**Clostridioides difficile iorB, Indole pyruvate ferredoxin/flavodoxin oxidoreductase [Q181W6]**

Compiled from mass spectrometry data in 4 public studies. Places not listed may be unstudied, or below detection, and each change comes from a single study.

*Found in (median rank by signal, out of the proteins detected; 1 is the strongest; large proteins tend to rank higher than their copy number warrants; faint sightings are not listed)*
- cultured cells (Clostridioides difficile with Agathobacter rectalis): #92 of 1700 (1 study)
- spores: #130 of 1100 (1 study)
- cultured cells: #460 of 1600 (3 studies, 180 to 610)

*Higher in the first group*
- Clostridioides difficile 630 grown anaerobically in mGAM medium; co-culture with Agathobacter rectalis vs mono-culture: 2.4× (n=4)